**CDKN2A-interacting protein (Cdkn2aip), Rattus norvegicus**

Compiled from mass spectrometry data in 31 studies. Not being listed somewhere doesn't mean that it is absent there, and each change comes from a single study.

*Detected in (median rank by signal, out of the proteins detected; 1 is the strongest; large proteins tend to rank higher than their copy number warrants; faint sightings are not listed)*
  spermatids — rank 1300 of 4200 (1 study)
  spermatocytes — rank 1400 of 4300 (1 study)
  Sertoli cells — rank 1600 of 4400 (1 study)
  neurointermediate lobe of pituitary — rank 2300 of 7400 (2 studies, 1700 to 2900)
  INS-1 cells — rank 2000 of 5000 (1 study)
  thymus — rank 1800 of 3800 (1 study)
  RCS cells — rank 1700 of 3400 (1 study)
  INS-1 832/13 cells — rank 1800 of 3200 (1 study)
  bone marrow mesenchymal stromal cells — rank 2800 of 7300 (1 study)
  lateral septum — rank 2100 of 3800 (1 study)
  R28 cells — rank 2200 of 4200 (1 study)
  testis — rank 1800 of 2900 (3 studies, 1800 to 1900)
  spleen — rank 1800 of 2600 (1 study)
  atrial cardiomyocytes — rank 2400 of 4400 (1 study)
  prostate — rank 2300 of 3900 (1 study)
  liver — rank 2200 of 3500 (3 studies, 2000 to 3700)
  lung — rank 3200 of 7600 (2 studies, 3200 to 3300)
  heart primordium — rank 3200 of 7200 (1 study)
  spinal cord — rank 2900 of 6000 (2 studies, 2800 to 3100)
  primitive heart tube — rank 3300 of 7100 (1 study)
  PC12 cells — rank 2700 of 3900 (1 study)
  INS-1E cells — rank 4400 of 10000 (1 study)
  cardiomyocytes — rank 3300 of 5500 (1 study)
  cultured neuronal cells — rank 3500 of 6300 (1 study)
  frontal cortex — rank 3600 of 6700 (1 study)
  NR8383 cells — rank 3500 of 6000 (1 study)
  glomerulus — rank 3700 of 6200 (1 study)
  kidney — rank 4200 of 7300 (3 studies, 3100 to 4500)

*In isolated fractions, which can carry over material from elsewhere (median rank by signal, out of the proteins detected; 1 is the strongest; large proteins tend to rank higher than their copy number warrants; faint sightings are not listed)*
  INS-1E cells, nucleus — rank 2600 of 9300 (1 study)
  INS-1E cells, membranes — rank 2700 of 9300 (1 study)

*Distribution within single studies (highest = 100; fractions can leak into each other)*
  testis 100, skeletal muscle 51, kidney 43, lung 39
  fractions of INS-1E cells: nucleus 100, membranes 84, whole 42, cytoplasm 10

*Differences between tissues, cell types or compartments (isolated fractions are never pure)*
  Rattus norvegicus INS-1E cells; cytoplasm vs total lysate: 5.6x lower (n=3)
  Rattus norvegicus INS-1E cells; membrane fraction vs total lysate: 1.6x higher (n=3)
  Rattus norvegicus INS-1E cells; nucleus vs total lysate: 2.3x higher (n=3)
  Rattus norvegicus; testis vs kidney: 2.3x higher (n=4)

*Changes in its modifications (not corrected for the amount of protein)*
  S124 phosphorylation (Q5U2X0): differentiated rat L6 myotubes; TPA vs untreated: 11x higher (n=3)
  S319 phosphorylation (Q5U2X0): differentiated rat L6 myotubes; DNP vs untreated: 2.9x higher (n=4)
  S319 phosphorylation (Q5U2X0): differentiated rat L6 myotubes; aripiprazole vs untreated: quantified only in aripiprazole (n=4)
  S319 phosphorylation (Q5U2X0): differentiated rat L6 myotubes; hyperosmotic stress vs untreated: 1.9x higher (n=3)